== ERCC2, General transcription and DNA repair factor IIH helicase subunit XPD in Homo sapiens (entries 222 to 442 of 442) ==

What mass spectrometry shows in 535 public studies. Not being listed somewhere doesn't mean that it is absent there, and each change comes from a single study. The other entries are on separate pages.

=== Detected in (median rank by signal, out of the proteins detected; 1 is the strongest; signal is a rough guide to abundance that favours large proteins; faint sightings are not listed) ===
* medulloblastoma | no. 3600 of 7700 (2 studies, 3300 to 3900)
* blood outgrowth endothelial cells | no. 3800 of 8300 (1 study)
* PC-3 cells | no. 3400 of 6600 (6 studies, 2600 to 3900)
* liver endothelial cells | no. 3800 of 8400 (1 study)
* HaCaT cells (Homo sapiens with Human alphaherpesvirus 1) | no. 3200 of 5800 (1 study)
* SW620 cells | no. 3400 of 6800 (3 studies, 3300 to 3500)
* Huh7 cells (Homo sapiens with SARS coronavirus) | no. 3400 of 6500 (1 study)
* KM12C cells | no. 3400 of 6800 (1 study)
* HUVEC-CS cells | no. 3200 of 5900 (1 study)
* peripheral blood leukocytes | no. 2700 of 4100 (1 study)
* fibroblasts (Homo sapiens with human cytomegalovirus) | no. 3400 of 6600 (1 study)
* mammary xenograft tumor (Homo sapiens with Mus musculus) | no. 3800 of 8100 (1 study)
* peripheral blood mononuclear cells | no. 3100 of 5500 (2 studies, 2700 to 3600)
* MD55A3 cells | no. 3700 of 7700 (1 study)
* OVCAR-8 cells | no. 3400 of 6300 (2 studies, 2800 to 3900)
* SH-SY5Y cells | no. 3800 of 8000 (10 studies, middle half 3100 to 3800)
* A673 cells | no. 3300 of 5900 (2 studies, 3200 to 3400)
* Ewing sarcoma cells | no. 3600 of 7300 (1 study)
* Panc-1 cells | no. 3500 of 6600 (5 studies, 2600 to 4200)
* DU145 cells | no. 3300 of 6000 (1 study)
* SW480 cells | no. 3700 of 7400 (6 studies, 3000 to 4200)
* SW1463 cells | no. 4000 of 8600 (1 study)
* granulosa cells | no. 3200 of 5700 (1 study)
* BT-474 cells | no. 3400 of 6100 (3 studies, 2900 to 3800)
* A549-ACE2 cells | no. 3300 of 5700 (2 studies, 3100 to 3400)
* KM12SM cells | no. 3500 of 6700 (1 study)
* MCF10A cells | no. 3700 of 7200 (5 studies, 2600 to 4600)
* TT cells | no. 3900 of 8100 (1 study)
* A1847 cells | no. 2900 of 4400 (1 study)
* A549 cells | no. 3700 of 7300 (17 studies, middle half 3500 to 4400)
* peripheral blood AML blasts | no. 3200 of 5500 (1 study)
* Caco-2 cells (Homo sapiens with Severe acute respiratory syndrome coronavirus 2) | no. 3000 of 4900 (3 studies, 1500 to 3000)
* A549-ACE2 cells (Homo sapiens with Severe acute respiratory syndrome coronavirus 2) | no. 3300 of 5700 (2 studies, 3200 to 3400)
* peripheral blood leukemia cells | no. 3300 of 5600 (3 studies, 3200 to 3500)
* MM.1S cells | no. 3700 of 7000 (3 studies, 2700 to 3700)
* mesenchymal stem cells | no. 3700 of 6900 (2 studies, 3300 to 4100)
* neurons | no. 3400 of 5800 (1 study)
* H441 cells | no. 3900 of 7700 (2 studies, 3800 to 4100)
* double-positive cells | no. 3400 of 5800 (1 study)
* skin fibroblasts | no. 3800 of 7300 (2 studies, 3000 to 4600)
* pericytes | no. 3600 of 6500 (1 study)
* brain microvascular endothelial cells | no. 3100 of 4900 (3 studies, 2700 to 3200)
* LPS141 cells | no. 3600 of 6600 (1 study)
* lentoid bodies | no. 4200 of 8700 (1 study)
* breast tumor | no. 3400 of 5700 (2 studies, 2900 to 3900)
* Hs 578T cells | no. 3400 of 5600 (2 studies, 3300 to 3400)
* HMy2.C1R cells | no. 4000 of 7700 (1 study)
* urothelial cells (Homo sapiens with BK polyomavirus) | no. 3900 of 7500 (1 study)
* HEK293A cells | no. 3000 of 4400 (1 study)
* DKFZ-BT40 cells | no. 3400 of 5600 (1 study)
* bronchial epithelial cells | no. 3400 of 5500 (1 study)
* lymphoma cell lines | no. 4400 of 9100 (1 study)
* HPAC cells | no. 3600 of 6100 (1 study)
* urothelial cells | no. 4000 of 7500 (1 study)
* BT-549 cells | no. 3900 of 7200 (2 studies, 3600 to 4200)
* QBI-293 cells | no. 3800 of 7000 (1 study)
* Ishikawa cells | no. 3800 of 6800 (1 study)
* iPSC-derived cardiac cells | no. 3800 of 6800 (1 study)
* A549 cells (Homo sapiens with Simian adenovirus Y25 with Severe acute respiratory syndrome coronavirus 2) | no. 3700 of 6400 (1 study)
* A549-hACE2 cells | no. 3800 of 6700 (1 study)
* 1321N1 cells | no. 4900 of 11000 (1 study)
* blastocyst | no. 3600 of 5800 (1 study)
* SEM cells | no. 4300 of 8100 (1 study)
* A375 cells | no. 3700 of 6000 (10 studies, middle half 3300 to 4100)
* HFF-1 cells | no. 4000 of 7200 (2 studies, 3600 to 4400)
* cerebral organoids | no. 4100 of 7700 (2 studies, 3100 to 5100)
* hESC-derived organoids | no. 4000 of 7200 (1 study)
* dermal fibroblasts | no. 4000 of 7100 (2 studies, 2500 to 5500)
* iPSC-derived neurons | no. 4300 of 8100 (3 studies, 2900 to 4800)
* HAP1 cells | no. 4000 of 7100 (9 studies, middle half 3100 to 4700)
* articular chondrocytes | no. 4100 of 7200 (1 study)
* dentate gyrus | no. 3400 of 4900 (1 study)
* bladder cancer cell lines | no. 3400 of 4900 (1 study)
* iPSC-derived myoblasts | no. 3600 of 5700 (1 study)
* pericytes (Homo sapiens with Human immunodeficiency virus 1 with Severe acute respiratory syndrome coronavirus 2) | no. 3900 of 6500 (1 study)
* BE(2)-C cells | no. 4200 of 7400 (1 study)
* NCI-H2030 cells | no. 3600 of 5600 (2 studies, 3000 to 4300)
* ovarian tumor | no. 4400 of 8100 (2 studies, 4000 to 4700)
* A549-hACE2 cells (Homo sapiens with Severe acute respiratory syndrome coronavirus 2) | no. 4000 of 6700 (1 study)
* bone marrow plasma cells | no. 3800 of 5900 (1 study)
* UM-UC-3 cells | no. 3500 of 5200 (1 study)
* tumor | no. 3900 of 6200 (1 study)
* iPSC-derived astrocytes | no. 4100 of 6900 (2 studies, 3900 to 4200)
* IMR-90 cells | no. 4200 of 7500 (1 study)
* colorectal adenoma | no. 3900 of 6300 (2 studies, 2700 to 5100)
* iPSC-derived neuronal cells | no. 4300 of 7600 (1 study)
* HFFF-TERT fibroblasts (Homo sapiens with human cytomegalovirus) | no. 4200 of 7300 (1 study)
* telencephalic organoids | no. 3800 of 5900 (1 study)
* differentiated neural progenitor cells | no. 3800 of 5900 (1 study)
* OPM-2 cells | no. 4500 of 8100 (1 study)
* pericytes (Homo sapiens with Severe acute respiratory syndrome coronavirus 2) | no. 4000 of 6500 (1 study)
* anterior lens capsule | no. 3700 of 5500 (1 study)
* LM3 cells | no. 3600 of 5300 (1 study)
* T47D cells | no. 3800 of 5900 (3 studies, 3100 to 4100)
* CD34+ hematopoietic stem/progenitor cells | no. 4200 of 7000 (1 study)
* NCI-H1975 cells | no. 4500 of 7900 (1 study)
* cortical organoids | no. 3900 of 6100 (1 study)
* iPSC-derived microglia | no. 4200 of 6700 (2 studies, 4100 to 4200)
* SK-N-BE(2) cells | no. 4400 of 7600 (1 study)
* astrocytes | no. 3800 of 5600 (1 study)
* neural progenitor cells | no. 4400 of 7300 (3 studies, 3300 to 4800)
* A375R cells | no. 3900 of 5600 (1 study)
* patient-derived tumoroids | no. 4200 of 6600 (1 study)
* THP-1 macrophages | no. 4300 of 7100 (1 study)
* astrocytes (Homo sapiens with Human immunodeficiency virus 1 with Severe acute respiratory syndrome coronavirus 2) | no. 3900 of 5600 (1 study)
* lung | no. 5100 of 9800 (2 studies, 4400 to 5900)
* synovial membrane | no. 4300 of 7000 (1 study)
* DKFZ-BT66 cells | no. 4000 of 5700 (1 study)
* induced hepatocytes | no. 4000 of 5900 (1 study)
* THP-1 macrophages (Homo sapiens with Vaccinia virus) | no. 4500 of 7200 (1 study)
* proximal tubular epithelial cells | no. 4200 of 6400 (1 study)
* LS1034 cells | no. 4700 of 7900 (1 study)
* LP-1 cells | no. 4800 of 8100 (1 study)
* head and neck squamous cell carcinoma tumor | no. 5200 of 9200 (1 study)
* kidney cortex | no. 4300 of 6200 (1 study)
* SK-MEL-2 cells | no. 4400 of 6600 (1 study)
* T-ALL cells | no. 4700 of 7500 (1 study)
* RCC4 cells | no. 4400 of 6300 (1 study)
* prefrontal cortex | no. 5200 of 8500 (1 study)
* microglia | no. 4800 of 7200 (1 study)
* EBC-1 cells | no. 4700 of 7100 (1 study)
* kidney tubulointerstitium | no. 4700 of 6800 (1 study)
* colon organoids | no. 5000 of 7500 (1 study)
* placenta barrier model | no. 4800 of 7000 (1 study)
* breast | no. 4900 of 7300 (1 study)
* MFM223 and MDA-MB-231 cells | no. 4800 of 6900 (1 study)
* colorectal tumor | no. 5200 of 8000 (2 studies, 3800 to 6600)
* pancreatic tumor | no. 5500 of 8200 (2 studies, 5200 to 5700)
* iPSC-derived dopaminergic neurons | no. 5900 of 8800 (1 study)

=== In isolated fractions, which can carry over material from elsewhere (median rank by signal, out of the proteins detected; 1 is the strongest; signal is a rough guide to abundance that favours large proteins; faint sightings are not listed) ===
* iPSC-derived cardiac fibroblast matrix, decellularized extracellular matrix | no. 1100 of 5700 (1 study)
* Huh7 cells, nucleus | no. 1000 of 4200 (1 study)
* RPE1 cells, chromatin | no. 1200 of 4600 (1 study)
* HEK293 cells, chromatin | no. 1200 of 4500 (1 study)
* fibroblasts, nucleus | no. 1700 of 6600 (1 study)
* fibroblasts, nucleus (Homo sapiens with Murine respirovirus) | no. 1800 of 6600 (1 study)

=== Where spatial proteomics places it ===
* nucleus | U2OS cells, NCI-H1568 cells, NCI-H1975 cells, NCI-H2009 cells, NCI-H727 cells, Flp-In 293 cells, liver, HEK293 cells, SGBS adipocytes, SGBS preadipocytes, CFBE41o- cells
* nucleosol | HCC827 cells, MCF7 cells, NCI-H322 cells

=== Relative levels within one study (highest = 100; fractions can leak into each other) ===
* HL-60 cells 100, MM6 cells 78, UT-7 cells 78, Kasumi-1 cells 72, down to SKM-1 cells 38
* KYSE-270 cells 100, SU.86.86 cells 86, COR-L24 cells 46, TT cells 37
* HepG2 cells 100, SNU-182 cells 80, HLF cells 78, PH5CH hepatocytes 78, down to Huh7 cells 47
* BLM cells 100, LPS141 cells 54, Jurkat cells 48, SK-MEL-147 cells 47, down to NCI-H1975 cells 26
* SW1990 cells 100, MIA PaCa-2 cells 79, Panc 10.05 cells 72, AsPC-1 cells 67, down to PANC-1 cells 40
* MOLM-16 cells 100, K562 cells 79, NOMO-1 cells 49

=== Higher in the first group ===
* thalidomide-degrader-resistant vs parental [human A1847 ovarian cancer cells]: 1.6x (n=4)
* DZNep vs vehicle, SARS-CoV infected [primary normal human bronchial epithelial cells (NHBE) grown in culture]: 1.6x (n=6)
* DZNep vs vehicle, SARS-CoV-2 infected [primary normal human bronchial epithelial cells (NHBE) grown in culture]: 2.3x (n=6)
* invasive carcinoma vs FOXJ1-negative epithelium [laser-microdissected epithelial cells from human fallopian tube lesions and high-grade serous carcinoma]: 1.6x (n=6)
* heat shock vs control [crude chromatin fraction of human HEK293 cells]: 2.9x (n=3)
* heat shock followed by recovery vs control [crude chromatin fraction of human HEK293 cells]: 2.3x (n=3)
* MG132 vs untreated, in wild type [mitochondria isolated from human HEK293 cells]: 3.4x (n=3)
* 10-fold excess cysteine vs complete medium (24 h) [human HEK293T cells]: 1.9x (n=4)
* iPSC 201B7 vs parental dermal fibroblasts [human induced pluripotent stem cells 201B7 vs human dermal fibroblasts HDF1388 in culture]: 3.4x (n=3)
* day 3 vs day 0 of doxycycline-induced NGN3 differentiation [human NGN3-inducible iPSC-derived neurons (NGN3m line) differentiated in culture]: quantified only in Day 3 (n=3)
* basal-out suspension culture vs Matrigel culture, both in differentiation medium for 6 days [human jejunal enteroids derived from adult stem cells]: 4.1x (n=4)
* apical-out suspension culture vs Matrigel culture, both in differentiation medium for 6 days [human jejunal enteroids derived from adult stem cells]: 3.6x (n=4)
* hepatocellular carcinoma tumor vs adjacent non-tumor tissue [liver tissue from patients with hepatocellular carcinoma]: 1.7x (n=124)
* lung tumor vs normal tumor-adjacent tissue [lung tissue of non-small cell lung cancer patients]: 2x (n=25)
* 48 h after enzymatic dissociation vs undissociated monolayer [human induced pluripotent stem cell-derived retinal pigment epithelium monolayers]: 1.4x (n=3)
* heterozygous USP7 knockout vs wild type, differentiated [human SH-SY5Y neuroblastoma cells]: 1.8x (n=3)
* reconditioning with whole blood vs decellularized [tissue-engineered human veins]: 1.4x (n=15)
* TA shRNA knockdown vs no knockdown, both with doxycycline for 9 days [human WaGa Merkel cell carcinoma cells]: 1.8x (n=3)
* TA shRNA knockdown vs wild type (10 days) [human WaGa Merkel cell carcinoma cells]: 1.6x (n=3)

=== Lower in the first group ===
* riboflavin-deficient vs 1 µM riboflavin medium, 96 h [human A375 melanoma cells]: 1.6x (n=5)
* riboflavin-deficient vs 1 µM riboflavin medium, 144 h [human A375 melanoma cells]: 2.6x (n=5)
* RTCB knockout vs non-targeting control, both pre-treated with interferon alpha [human A549 lung adenocarcinoma cells pre-treated with interferon alpha]: quantified only in NTC control (n=4)
* prototypic OROV BeAn infection vs mock [brain organoids derived from human induced pluripotent stem cells]: 1.5x (n=3)
* day 25 vs day 0 of differentiation [human cerebral organoids derived from stem cells]: 1.5x (n=4)
* day 43 vs day 0 of differentiation [human cerebral organoids derived from stem cells]: 1.7x (n=4)
* day 70 vs day 0 of differentiation [human cerebral organoids derived from stem cells]: 1.7x (n=4)
* day 120 vs day 0 of differentiation [human cerebral organoids derived from stem cells]: 2x (n=4)
* cortical organoids (IDMA medium) vs undifferentiated iPSCs [10-week cortical organoids differentiated from human induced pluripotent stem cells vs human induced pluripotent stem cells (UCLiOO017-A-1 line)]: 1.5x (n=3)
* narciclasine (24 h) vs DMSO [human HMC3 microglial cells]: 1.7x (n=3)
* Inflachromene (5 days) vs untreated [proliferative early-passage human IMR90 lung fibroblasts]: 2.2x (n=3)
* DMAG-17 (3 days) vs untreated [proliferative early-passage human IMR90 lung fibroblasts]: 2x (n=3)
* induced hepatocytes vs iPSCs, both control [induced hepatocytes differentiated from human iPSCs in culture vs human induced pluripotent stem cells]: 2.3x (n=5)
* Ngn2-induced neurons (18 days) vs hiPSCs [human hiPSC-derived Ngn2-induced neurons vs human hiPSCs]: 2.9x (n=2)
* day 2 vs day 0 of neuronal differentiation [H9 human embryonic stem cells differentiating into induced neurons by NGN2 induction]: 1.6x (n=2)
* day 4 vs day 0 of neuronal differentiation [H9 human embryonic stem cells differentiating into induced neurons by NGN2 induction]: 1.7x (n=2)
* day 6 vs day 0 of neuronal differentiation [H9 human embryonic stem cells differentiating into induced neurons by NGN2 induction]: 1.6x (n=2)
* day 8 vs day 0 of neuronal differentiation [H9 human embryonic stem cells differentiating into induced neurons by NGN2 induction]: 1.8x (n=2); this study has 2 more such comparisons
* day 17 of differentiation vs day 0 [human induced pluripotent stem cells differentiated into keratinocytes in culture]: 1.7x (n=5)
* day 7 of neuronal differentiation vs undifferentiated iPSCs [human KOLF2.1J iPSCs differentiated into neurons in culture]: 1.7x (n=5)
* day 10 of neuronal differentiation vs undifferentiated iPSCs [human KOLF2.1J iPSCs differentiated into neurons in culture]: 2.1x (n=5)
* day 14 of neuronal differentiation vs undifferentiated iPSCs [human KOLF2.1J iPSCs differentiated into neurons in culture]: 2.3x (n=5)
* day 21 of neuronal differentiation vs undifferentiated iPSCs [human KOLF2.1J iPSCs differentiated into neurons in culture]: 2.1x (n=5)
* day 28 of neuronal differentiation vs undifferentiated iPSCs [human KOLF2.1J iPSCs differentiated into neurons in culture]: 3x (n=5)
* ATP6V1E1 knockdown vs non-targeting control [lysosomes isolated by Lyso-IP from human K562 CRISPRi cells (total lysosomal extract)]: 2.6x (n=3)
* day 15 of differentiation vs day 0, wild type [human LUHMES cells differentiated towards neurons in culture]: 1.8x (n=3)
* TR-57 (150 nM, 48 h) vs DMSO vehicle [human MDA-MB-231 triple-negative breast cancer cells]: 1.8x (n=11)
* radioresistant vs parental (radiosensitive) [human MDA-MB-231 triple-negative breast cancer cells]: 1.5x (n=3)
* Semliki Forest virus infection vs mock [human THP-1 cells]: 1.9x (n=4)
* temozolomide for 6 days vs untreated [human U251 glioblastoma cells under continuous temozolomide treatment]: 2.5x (n=5)

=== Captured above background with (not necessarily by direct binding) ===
* FLAG-PLIN5 pull-down vs FLAG-β-Gal pull-down [anti-FLAG pull-downs from human AC16 cardiomyocytes]: quantified only in PLIN5 wt IP (n=3)
* 3xFLAG-AMBRA1 pull-down vs 3xFLAG alone, both with pevonedistat [anti-FLAG pull-downs from human BT-16 atypical teratoid rhabdoid tumor cells]: 3.7x (n=5)
* GFP-XPA wild type pull-down vs GFP alone, after UV-C [GFP-Trap pull-downs from doxycycline-induced human cells expressing GFP-tagged proteins]: quantified only in XPA WT UV (n=4)
* RAF1 catalytic domain-TurboID vs GFP-TurboID, both in full medium [streptavidin pull-downs of biotinylated proteins from human cells with doxycycline-inducible TurboID fusions]: 2.8x (n=3)
* RAF1 catalytic domain-TurboID vs GFP-TurboID, both serum starved for 20 h [streptavidin pull-downs of biotinylated proteins from human cells with doxycycline-inducible TurboID fusions]: 2.5x (n=3)
* RAF1 catalytic domain-TurboID vs GFP-TurboID, both amino acid starved for 30 min [streptavidin pull-downs of biotinylated proteins from human cells with doxycycline-inducible TurboID fusions]: 2.3x (n=3)
* BirA*-GR pull-down vs BirA* alone, both vehicle-treated [BioID streptavidin pull-downs of BirA*-GR from human Flp-In T-REx 293 cells vs streptavidin pull-downs of BirA* control from human Flp-In T-REx 293 cells]: 3.7x (n=2)
* ADAR1 p110 EAA mutant bait vs GFP control bait, no interferon [tagged-bait pull-downs from human Flp-In T-REx 293 cells]: quantified only in p110 EAA untreated (n=3)
* ADAR1 p150 EAA mutant bait vs GFP control bait, no interferon [tagged-bait pull-downs from human Flp-In T-REx 293 cells]: quantified only in p150 EAA untreated (n=3)
* ADAR1 p110 EAA mutant bait vs GFP control bait, interferon treated [tagged-bait pull-downs from human Flp-In T-REx 293 cells]: quantified only in p110 EAA IFN (n=3)
* wild-type GCase pull-down vs empty vector control [anti-FLAG pull-downs from human Flp-In T-REx HEK293 cells inducibly expressing V5-FLAG-tagged GCase or empty vector]: 4.5x (n=2)
* E326K GCase pull-down vs empty vector control [anti-FLAG pull-downs from human Flp-In T-REx HEK293 cells inducibly expressing V5-FLAG-tagged GCase or empty vector]: 4.1x (n=2)
* L444P GCase pull-down vs empty vector control [anti-FLAG pull-downs from human Flp-In T-REx HEK293 cells inducibly expressing V5-FLAG-tagged GCase or empty vector]: 4.2x (n=2)
* Halo-SAP25 del110-119 pull-down vs Halo alone [Halo-tag affinity purifications from transiently transfected human 293T cells]: quantified only in SAP25 del110-119 (n=3)
* nucleosome pull-down vs empty beads [streptavidin-bead pull-downs from human HEK293T cell lysate]: quantified only in nucleosome (n=3)
* chromatosome (unmodified H1.2) pull-down vs empty beads [streptavidin-bead pull-downs from human HEK293T cell lysate]: quantified only in chromatosome unmodified (n=3)
* single-stranded DNA oligomer 035 pull-down vs beads only [lysates of interferon-treated, differentiated HBV-replicating HepG2H1.3 cells, pulled down with streptavidin beads]: 3.9x (n=4)
* double-stranded DNA oligomer 033 pull-down vs beads only [lysates of interferon-treated, differentiated HBV-replicating HepG2H1.3 cells, pulled down with streptavidin beads]: 4.5x (n=4)
* EV RNA-tagged pull-down vs control, 1 h co-incubation [RNA-binding protein pull-downs from human Jurkat T cells co-incubated with EVs from RBE cells]: 3.7x (n=3)
* EV RNA-tagged pull-down vs control, 3 h co-incubation [RNA-binding protein pull-downs from human Jurkat T cells co-incubated with EVs from RBE cells]: 5.8x (n=3)
* EV RNA-tagged pull-down vs control, 5 h co-incubation [RNA-binding protein pull-downs from human Jurkat T cells co-incubated with EVs from RBE cells]: 5.1x (n=3)

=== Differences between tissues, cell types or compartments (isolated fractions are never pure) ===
* nucleus vs cytosol, resting cells [Homo sapiens CD4+ T cells]: 2.7x higher (n=3)
* nuclear fraction vs cytoplasmic fraction [Homo sapiens HEK293F cells]: 3.2x higher (n=4)
* hepatic stellate cells vs hepatocytes [Homo sapiens]: 6.1x higher (n=3)
* HT-29 cells vs iPSCs [Homo sapiens]: 1.3x lower (n=3)
* liver sinusoidal endothelial cells vs hepatocytes [Homo sapiens]: 4.9x higher (n=3)
* MoVes vs small EVs [extracellular vesicles from human MDA-MB-231 breast cancer cells]: 1.7x lower (n=3)
* nucleus vs cytosol [human neural stem cells]: 1.5x lower (n=4)
* RKO cells vs iPSCs [Homo sapiens]: 1.4x lower (n=3)